## Guided entry of tail-anchored proteins factor 1 (GET1-SH3BGR) in Homo sapiens [A0A3B3ITX9]

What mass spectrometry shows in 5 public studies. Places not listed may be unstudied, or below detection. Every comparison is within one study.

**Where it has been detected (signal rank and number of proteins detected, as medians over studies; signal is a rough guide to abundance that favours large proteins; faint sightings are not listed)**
temporal cortex — #2500 of 5300 (1 study)
iPSC-derived cardiomyocytes — #4200 of 8600 (2 studies, 2900 to 5400)

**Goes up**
miR-34a vs negative control siRNA, in human HEK293T cells: 1.3x (n=5)
abasic-modified miR-34a vs negative control siRNA, in human HEK293T cells: 1.3x (n=5)
day 7 of neuronal differentiation vs undifferentiated iPSCs, in human KOLF2.1J iPSCs differentiated into neurons in culture: 1.7x (n=5)
day 10 of neuronal differentiation vs undifferentiated iPSCs, in human KOLF2.1J iPSCs differentiated into neurons in culture: 1.8x (n=5)
day 14 of neuronal differentiation vs undifferentiated iPSCs, in human KOLF2.1J iPSCs differentiated into neurons in culture: 2.3x (n=5)
day 21 of neuronal differentiation vs undifferentiated iPSCs, in human KOLF2.1J iPSCs differentiated into neurons in culture: 2.7x (n=5)
day 28 of neuronal differentiation vs undifferentiated iPSCs, in human KOLF2.1J iPSCs differentiated into neurons in culture: 2.2x (n=5)